**PDAP1 PDGFA associated protein 1 in Felis catus**

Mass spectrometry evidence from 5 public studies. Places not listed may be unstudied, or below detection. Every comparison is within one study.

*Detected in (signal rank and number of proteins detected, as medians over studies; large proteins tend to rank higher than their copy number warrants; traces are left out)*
• brain	rank 560 of 1300 (1 study)
• skeletal muscle	rank 1000 of 2100 (1 study)
• blood serum	rank 930 of 1600 (1 study)
• oocytes	rank 1500 of 3200 (1 study)
• renal cortex	rank 1500 of 2600 (1 study)